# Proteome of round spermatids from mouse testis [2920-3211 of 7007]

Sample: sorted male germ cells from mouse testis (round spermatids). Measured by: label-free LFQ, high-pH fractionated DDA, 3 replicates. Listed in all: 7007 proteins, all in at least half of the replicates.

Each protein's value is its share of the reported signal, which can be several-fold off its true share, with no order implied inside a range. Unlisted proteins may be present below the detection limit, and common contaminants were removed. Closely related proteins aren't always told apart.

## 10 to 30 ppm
Aladin (Aaas)
Lysophosphatidylserine lipase ABHD12 (Abhd12)
BRCA1-A complex subunit Abraxas 1 (Abraxas1)
Actin-related protein 8 (Actr8)
Disintegrin and metalloproteinase domain-containing protein 18 (Adam18)
Adenylate kinase isoenzyme 1 (Ak1)
A-kinase anchor protein 9 (Akap9)
Delta-aminolevulinic acid dehydratase (Alad)
Ankyrin repeat and MYND domain-containing protein 1 (Ankmy1)
Acidic leucine-rich nuclear phosphoprotein 32 family member E (Anp32e)
Annexin A6 (Anxa6)
AP-2 complex subunit sigma (Ap2s1)
Arf-GAP with Rho-GAP domain, ANK repeat and PH domain-containing protein 2 (Arap2)
Cotranscriptional regulator ARB2A (Arb2a)
Brefeldin A-inhibited guanine nucleotide-exchange protein 1 (Arfgef1)
Actin-related protein 2/3 complex subunit 5-like protein (Arpc5l)
Activating signal cointegrator 1 complex subunit 2 (Ascc2)
Histone chaperone ASF1A (Asf1a)
Argininosuccinate lyase (Asl)
Sodium/potassium-transporting ATPase subunit alpha-1 (Atp1a1)
Ataxin-3 (Atxn3)
Methylglutaconyl-CoA hydratase, mitochondrial (Auh)
Apoptosis regulator BAX (Bax)
Protein PTHB1 (Bbs9)
Baculoviral IAP repeat-containing protein 2 (Birc2)
Biogenesis of lysosome-related organelles complex 1 subunit 2 (Bloc1s2)
BolA-like protein 1 (Bola1)
BLOC-1-related complex subunit 5 (Borcs5)
BRCA1-associated protein (Brap)
BRO1 domain-containing protein BROX (Brox)
Bromodomain and WD repeat-containing protein 1 (Brwd1)
BSD domain-containing protein 1 (Bsdc1)
Calcium-binding protein 39-like (Cab39l)
Ciliary-associated calcium-binding coiled-coil protein 1 (Cabcoco1)
Coiled-coil and C2 domain-containing protein 1A (Cc2d1a)
Centromere protein Q (Cenpq)
Centrosomal protein of 290 kDa (Cep290)
Centrosomal protein of 295 kDa (Cep295)
Cilia- and flagella-associated protein 410 (Cfap410)
Charged multivesicular body protein 3 (Chmp3)
Probable cytosolic iron-sulfur protein assembly protein CIAO1 (Ciao1)
Mitochondrial disaggregase (Clpb)
CCR4-NOT transcription complex subunit 4 (Cnot4)
CCR4-NOT transcription complex subunit 7 (Cnot7)
Carboxypeptidase D (Cpd)
Cytokine receptor-like factor 3 (Crlf3)
Quinone oxidoreductase-like protein 1 (Cryzl1)
C-terminal-binding protein 1 (Ctbp1)
Cytohesin-2 (Cyth2)
Leydig cell tumor 10 kDa protein homolog (D8Ertd738e)
Diazepam-binding inhibitor-like 5 (Dbil5)
mRNA-decapping enzyme 1A (Dcp1a)
Dynactin subunit 5 (Dctn5)
ATP-dependent RNA helicase DDX50 (Ddx50)
2,4-dienoyl-CoA reductase [(3E)-enoyl-CoA-producing], mitochondrial (Decr1)
Deoxyribose-phosphate aldolase (Dera)
Derlin-2 (Derl2)
Diacylglycerol kinase epsilon (Dgke)
Disco-interacting protein 2 homolog B (Dip2b)
DIS3-like exonuclease 2 (Dis3l2)
Doublesex- and mab-3-related transcription factor C2 (Dmrtc2)
DnaJ homolog subfamily C member 21 (Dnajc21)
Dedicator of cytokinesis protein 3 (Dock3)
Dynein regulatory complex subunit 7 (Drc7)
Dynein light chain 2, cytoplasmic (Dynll2)
Enoyl-CoA hydratase, mitochondrial (Echs1)
Polycomb protein EED (Eed)
EH domain-binding protein 1 (Ehbp1)
Eukaryotic translation initiation factor 4E transporter (Eif4enif1)
ELAV-like protein 2 (Elavl2)
ER membrane protein complex subunit 3 (Emc3)
Endoplasmic reticulum membrane protein complex subunit 7 (Emc7)
Endoplasmic reticulum-Golgi intermediate compartment protein 1 (Ergic1)
Electron transfer flavoprotein-ubiquinone oxidoreductase, mitochondrial (Etfdh)
Exocyst complex component 8 (Exoc8)
Nuclease EXOG, mitochondrial (Exog)
Exosome complex component CSL4 (Exosc1)
Protein FAM135A (Fam135a)
Uncharacterized protein FAM241A (Fam241a)
F-box only protein 6 (Fbxo6)
F-box only protein 7 (Fbxo7)
Fidgetin-like protein 1 (Fignl1)
FK506-binding protein-like (Fkbpl)
Flagellum-associated coiled-coil domain-containing protein 1 (Flacc1)
Folliculin (Flcn)
Folliculin-interacting protein 1 (Fnip1)
Protein FRG1 (Frg1)
Fibronectin type III and SPRY domain-containing protein 1 (Fsd1)
Fibrous sheath-interacting protein 1 (Fsip1)
Alpha-(1,6)-fucosyltransferase (Fut8)
Frataxin, mitochondrial (Fxn)
Glucose-6-phosphate 1-dehydrogenase X (G6pdx)
H/ACA ribonucleoprotein complex subunit 1 (Gar1)
GATA zinc finger domain-containing protein 1 (Gatad1)
2-amino-3-ketobutyrate coenzyme A ligase, mitochondrial (Gcat)
Gametogenetin-binding protein 2 (Ggnbp2)
DNA replication complex GINS protein PSF2 (Gins2)
DNA replication complex GINS protein SLD5 (Gins4)
GPI-anchor transamidase component GPAA1 (Gpaa1)
Glycerophosphocholine phosphodiesterase GPCPD1 (Gpcpd1)
Histone H1.5 (H1-5)
Hydroxyacylglutathione hydrolase-like protein (Haghl)
Histidine--tRNA ligase, mitochondrial (Hars2)
Hydroxymethylglutaryl-CoA synthase, cytoplasmic (Hmgcs1)
Hydroxysteroid dehydrogenase-like protein 2 (Hsdl2)
Heat shock 70 kDa protein 13 (Hspa13)
HSPB1-associated protein 1 (Hspbap1)
Intraflagellar transport protein 25 homolog (Ift25)
Inner centromere protein (Incenp)
Integrator complex subunit 2 (Ints2)
Integrator complex subunit 5 (Ints5)
Integrator complex subunit 9 (Ints9)
Importin-11 (Ipo11)
IQ motif and ubiquitin-like domain-containing protein (Iqub)
Influenza virus NS1A-binding protein homolog (Ivns1abp)
Izumo sperm-egg fusion protein 1 (Izumo1)
Lysine-specific demethylase 3B (Kdm3b)
Alpha-ketoglutarate dehydrogenase component 4 (Kgd4)
Acrosomal protein KIAA1210 (Kiaa1210)
Kinesin-like protein KIF20B (Kif20b)
Kinesin heavy chain isoform 5C (Kif5c)
KIF-binding protein (Kifbp)
Kinesin-like protein KIFC1 (Kifc1)
Kinesin light chain 4 (Klc4)
Lysosome-associated membrane glycoprotein 2 (Lamp2)
Ragulator complex protein LAMTOR1 (Lamtor1)
La-related protein 4B (Larp4b)
LETM1 domain-containing protein LETM2, mitochondrial (Letm2)
Lamin-B2 (Lmnb2)
Serine/threonine-protein kinase LMTK2 (Lmtk2)
Leucyl-cystinyl aminopeptidase (Lnpep)
Acyl-CoA:lysophosphatidylglycerol acyltransferase 1 (Lpgat1)
Lipopolysaccharide-responsive and beige-like anchor protein (Lrba)
Leucine-rich repeat-containing protein 71 (Lrrc71)
E3 ubiquitin-protein ligase listerin (Ltn1)
Meiosis 1 arrest protein (M1ap)
Mitotic spindle assembly checkpoint protein MAD1 (Mad1l1)
Endoplasmic reticulum mannosyl-oligosaccharide 1,2-alpha-mannosidase (Man1b1)
Ensconsin (Map7)
E3 ubiquitin-protein ligase MARCHF11 (Marchf11)
Putative malate dehydrogenase 1B (Mdh1b)
Chromatin modification-related protein MEAF6 (Meaf6)
Mediator of RNA polymerase II transcription subunit 20 (Med20)
Mediator of RNA polymerase II transcription subunit 27 (Med27)
Mediator of RNA polymerase II transcription subunit 6 (Med6)
Mediator of RNA polymerase II transcription subunit 8 (Med8)
RNA-binding protein MEX3D (Mex3d)
GATOR2 complex protein MIOS (Mios)
ATPase MORC2A (Morc2a)
Mitochondrial pyruvate carrier 1 (Mpc1)
Large ribosomal subunit protein uL15m (Mrpl15)
Small ribosomal subunit protein mS27 (Mrps27)
Small ribosomal subunit protein mS34 (Mrps34)
Cytochrome c oxidase subunit 1 (Mtco1)
Serine/threonine-protein kinase mTOR (Mtor)
Myb-related protein A (Mybl1)
Myosin light chain kinase, smooth muscle (Mylk)
Unconventional myosin-Ic (Myo1c)
N-alpha-acetyltransferase 20 (Naa20)
Alpha/beta-tubulin-N-acetyltransferase 9 (Nat9)
Nucleoporin NDC1 (Ndc1)
Kinetochore protein NDC80 homolog (Ndc80)
Protein arginine methyltransferase NDUFAF7, mitochondrial (Ndufaf7)
Adaptin ear-binding coat-associated protein 2 (Necap2)
E3 ubiquitin-protein ligase NEDD4 (Nedd4)
NIF3-like protein 1 (Nif3l1)
NK-tumor recognition protein (Nktr)
Nucleolar protein 14 (Nop14)
Nucleolar protein 16 (Nop16)
Ribosome biogenesis protein NOP53 (Nop53)
Nitric oxide synthase-interacting protein (Nosip)
Histone-lysine N-methyltransferase NSD2 (Nsd2)
Cytosolic Fe-S cluster assembly factor NUBP2 (Nubp2)
Bis(5'-nucleosyl)-tetraphosphatase [asymmetrical] (Nudt2)
Diphosphoinositol polyphosphate phosphohydrolase 2 (Nudt4)
ADP-sugar pyrophosphatase (Nudt5)
Nuclear pore complex protein Nup85 (Nup85)
Nuclear valosin-containing protein-like (Nvl)
Oxysterol-binding protein-related protein 9 (Osbpl9)
Parkin coregulated gene protein homolog (Pacrg)
Poly(A) polymerase beta (Papolb)
PAX3- and PAX7-binding protein 1 (Paxbp1)
PEST proteolytic signal-containing nuclear protein (Pcnp)
Programmed cell death protein 10 (Pdcd10)
Programmed cell death protein 2-like (Pdcd2l)
cAMP and cAMP-inhibited cGMP 3',5'-cyclic phosphodiesterase 10A (Pde10a)
2',5'-phosphodiesterase 12 (Pde12)
3-phosphoinositide-dependent protein kinase 1 (Pdpk1)
Pyruvate dehydrogenase phosphatase regulatory subunit, mitochondrial (Pdpr)
Peroxisomal ATPase PEX1 (Pex1)
Peroxisomal membrane protein PEX16 (Pex16)
Peroxisomal biogenesis factor 19 (Pex19)
Peroxisomal ATPase PEX6 (Pex6)
PHD finger protein 10 (Phf10)
PRKCA-binding protein (Pick1)
GPI-anchor transamidase component PIGU (Pigu)
Phosphatidylserine decarboxylase proenzyme, mitochondrial (Pisd)
Pleckstrin homology domain-containing family A member 8 (Plekha8)
DNA polymerase delta subunit 3 (Pold3)
DNA-directed RNA polymerases I and III subunit RPAC2 (Polr1d)
DNA-directed RNA polymerase III subunit RPC3 (Polr3c)
Protein O-linked-mannose beta-1,2-N-acetylglucosaminyltransferase 1 (Pomgnt1)
Peptidyl-prolyl cis-trans isomerase F, mitochondrial (Ppif)
Peptidyl-prolyl cis-trans isomerase-like 3 (Ppil3)
Protein phosphatase 1 regulatory subunit 42 (Ppp1r42)
Neurabin-2 (Ppp1r9b)
Serine/threonine-protein phosphatase 6 regulatory subunit 2 (Ppp6r2)
Phosphoribosyl pyrophosphate synthase-associated protein 1 (Prpsap1)
Probable inactive serine protease 37 (Prss37)
Phosphatidylglycerophosphatase and protein-tyrosine phosphatase 1 (Ptpmt1)
Tyrosine-protein phosphatase non-receptor type 12 (Ptpn12)
Tyrosine-protein phosphatase non-receptor type 20 (Ptpn20)
Ester hydrolase C11orf54 homolog (Q91V76)
Uncharacterized protein C2orf81 homolog (Q9DAQ4)
Ras-related protein Rab-28 (Rab28)
Ras-related C3 botulinum toxin substrate 1 (Rac1)
Retinoblastoma-like protein 1 (Rbl1)
RNA-binding protein 33 (Rbm33)
RNA-binding protein 7 (Rbm7)
Mitochondrial Rho GTPase 2 (Rhot2)
E3 ubiquitin-protein ligase RNF123 (Rnf123)
Large ribosomal subunit protein uL16-like (Rpl10l)
SAP30-binding protein (Sap30bp)
Nucleoporin SEH1 (Seh1l)
Thioredoxin reductase-like selenoprotein T (Selenot)
Sentrin-specific protease 1 (Senp1)
Histone-lysine N-methyltransferase SETD1A (Setd1a)
Tricarboxylate transport protein, mitochondrial (Slc25a1)
Solute carrier family 2, facilitated glucose transporter member 8 (Slc2a8)
Proton-coupled zinc antiporter SLC30A9, mitochondrial (Slc30a9)
Sodium/calcium exchanger 2 (Slc8a2)
Pre-mRNA-splicing factor SLU7 (Slu7)
Nonsense-mediated mRNA decay factor SMG8 (Smg8)
SNARE-associated protein Snapin (Snapin)
Sorting nexin-19 (Snx19)
Spermatogenesis-associated protein 1 (Spata1)
S1 RNA-binding domain-containing protein 1 (Srbd1)
Translocon-associated protein subunit delta (Ssr4)
Cohesin subunit SA-1 (Stag1)
Signal transducer and activator of transcription 1 (Stat1)
Serine/threonine-protein kinase 17B (Stk17b)
Serine/threonine-protein kinase 24 (Stk24)
Synaptonemal complex central element protein 3 (Syce3)
Transcription initiation factor TFIID subunit 2 (Taf2)
TBC1 domain family member 10A (Tbc1d10a)
Transducin beta-like protein 3 (Tbl3)
Very-long-chain enoyl-CoA reductase (Tecr)
Tektin-5 (Tekt5)
Testin (Tes)
Testis-expressed protein 2 (Tex2)
Cell cycle control protein 50A (Tmem30a)
Meckelin (Tmem67)
Thioredoxin-related transmembrane protein 2 (Tmx2)
Mitochondrial import receptor subunit TOM20 homolog (Tomm20)
TOX high mobility group box family member 4 (Tox4)
Trafficking protein particle complex subunit 5 (Trappc5)
E3 ubiquitin-protein ligase TRIM32 (Trim32)
Elongation factor Ts, mitochondrial (Tsfm)
Tetratricopeptide repeat protein 8 (Ttc8)
Terminal uridylyltransferase 4 (Tut4)
Thioredoxin domain-containing protein 2 (Txndc2)
Thioredoxin reductase 2, mitochondrial (Txnrd2)
Ubiquitin-conjugating enzyme E2 G1 (Ube2g1)
Ubiquitin-conjugating enzyme E2 G2 (Ube2g2)
Ubiquitin-conjugating enzyme E2 Z (Ube2z)
Ubiquitin-like protein 5 (Ubl5)
E3 ubiquitin-protein ligase UBR1 (Ubr1)
Ubiquitin-fold modifier 1 (Ufm1)
Uroporphyrinogen decarboxylase (Urod)
Uroporphyrinogen-III synthase (Uros)
Ubiquitin carboxyl-terminal hydrolase 38 (Usp38)
U3 small nucleolar RNA-associated protein 18 homolog (Utp18)
Vesicle-associated membrane protein 4 (Vamp4)
Valine--tRNA ligase, mitochondrial (Vars2)
Vacuolar protein sorting-associated protein 11 homolog (Vps11)
Intermembrane lipid transfer protein VPS13B (Vps13b)
Vacuolar protein sorting-associated protein 53 homolog (Vps53)
WW domain-binding protein 4 (Wbp4)
WD repeat-containing protein 41 (Wdr41)
WD repeat-containing protein 46 (Wdr46)
WD repeat-containing protein 93 (Wdr93)
Exportin-4 (Xpo4)
Protein YIF1B (Yif1b)
Protein YIPF3 (Yipf3)
Transcriptional repressor protein YY1 (Yy1)
Zinc finger protein 62 (Zfp62)
CAAX prenyl protease 1 homolog (Zmpste24)
Zinc finger protein 518A (Znf518a)
Zinc finger protein 609 (Znf609)
Zinc finger protein 830 (Znf830)
Zinc finger HIT domain-containing protein 2 (Znhit2)
Zinc finger-containing ubiquitin peptidase 1 (Zup1)